LOC100783725 Uncharacterized protein, Glycine max

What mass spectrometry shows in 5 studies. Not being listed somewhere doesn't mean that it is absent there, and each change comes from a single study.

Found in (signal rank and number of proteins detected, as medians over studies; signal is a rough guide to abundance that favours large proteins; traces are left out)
- alternative protein food	no. 1100 of 4300 (1 study)
- root	no. 1400 of 5500 (1 study)
- radicle	no. 1400 of 3100 (1 study)
- leaf	no. 2900 of 7200 (1 study)
- seed	no. 2300 of 3500 (1 study)